Zea mays ZEAMMB73_Zm00001d040163 (Deoxy xylulose reductoisomerase1)

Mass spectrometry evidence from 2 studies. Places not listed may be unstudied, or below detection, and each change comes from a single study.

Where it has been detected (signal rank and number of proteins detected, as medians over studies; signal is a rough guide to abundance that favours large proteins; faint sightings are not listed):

* leaf [no. 630 of 1500 (1 study)]
* root [no. 880 of 2200 (1 study)]

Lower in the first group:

* PEG osmotic stress vs control in sensitive line [leaves of popcorn maize seedlings of the osmotic-sensitive inbred line 1877-3]: 4.6-fold (n=3)